== Fzd3 (Frizzled-3), Mus musculus ==

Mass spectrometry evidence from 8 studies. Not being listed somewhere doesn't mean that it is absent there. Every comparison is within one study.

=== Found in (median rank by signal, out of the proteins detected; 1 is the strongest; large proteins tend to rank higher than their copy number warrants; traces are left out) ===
• hippocampal neurons  no. 4100 of 8000 (1 study)
• embryonic cerebral cortex  no. 3700 of 5300 (1 study)
• cortical neurons  no. 4800 of 7700 (2 studies, 4000 to 5600)
• primary neurons  no. 5600 of 9200 (1 study)
• striatum  no. 6100 of 8800 (1 study)

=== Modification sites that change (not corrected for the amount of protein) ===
• S535 phosphorylation (Q61086): high KCl (56 mM, 5 min) vs low KCl (5.6 mM, 5 min) — cultured hippocampal neurons from mouse embryos (DIV21) — 1.5× lower (n=4)
• S577 phosphorylation (Q61086): pilocarpine-induced status epilepticus vs mock treatment, both 4 h after, diazepam given to both — hippocampus of adult male C57BL/6N mice — 1.4× lower (n=4)
• S580 phosphorylation (Q61086): pilocarpine-induced status epilepticus vs mock treatment, both 4 h after, diazepam given to both — hippocampus of adult male C57BL/6N mice — 1.4× lower (n=4)